## Histone H4 (A0A3Q1MDT7), Bos taurus

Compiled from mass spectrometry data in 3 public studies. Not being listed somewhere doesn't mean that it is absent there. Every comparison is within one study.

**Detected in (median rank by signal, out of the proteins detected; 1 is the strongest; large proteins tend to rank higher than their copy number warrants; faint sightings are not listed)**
- oocytes; no. 90 of 560 (1 study)

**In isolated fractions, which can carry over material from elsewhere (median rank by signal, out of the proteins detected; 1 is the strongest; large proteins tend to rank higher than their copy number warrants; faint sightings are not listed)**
- liver, membranes; no. 10 of 1000 (1 study)
- lens cortex, insoluble fraction; no. 64 of 1200 (1 study)

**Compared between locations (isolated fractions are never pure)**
- insoluble fraction of lens cortex fiber cells from bovine lenses; outer cortex region 1 vs outer cortex region 2: 2.2× lower (n=4)
- insoluble fraction of lens cortex fiber cells from bovine lenses; outer cortex region 2 vs inner cortex: 3.9× higher (n=4)